**Targeted metabolites in mature leaves of hydroponic Amaranthus caudatus**

Amaranthus caudatus plants were grown hydroponically in a complete nutrient solution and harvested at seven weeks of age; mature leaves were freeze-dried and extracted with aqueous methanol. A fixed panel of primary metabolites (organic acids, amino acids, sugars and polyols) was quantified by gas chromatography–mass spectrometry after methoximation and trimethylsilylation. These are the untreated control plants of a zinc stress experiment.

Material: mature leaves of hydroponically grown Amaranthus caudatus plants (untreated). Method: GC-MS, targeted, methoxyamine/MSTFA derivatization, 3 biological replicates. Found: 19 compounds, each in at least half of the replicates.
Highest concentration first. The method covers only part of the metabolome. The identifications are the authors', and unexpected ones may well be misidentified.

  Oxalic acid
  Succinic acid
  Alanine
  Sucrose
  Pyroglutamic acid
  Erythronic acid
  Aconitic acid
  Malic acid
  Glycerol
  Citric acid
  Malonic acid
  Proline  seen in 2 of 3
  Fumaric acid
  Valine
  Glucose
  Arabinose
  myo-Inositol
  Isoleucine
  Galactose

Oxalic acid ranks first, which fits amaranths as known oxalate-accumulating plants. Pyroglutamic acid partly forms from glutamine and glutamate during trimethylsilyl derivatization, so its level may overstate the native compound.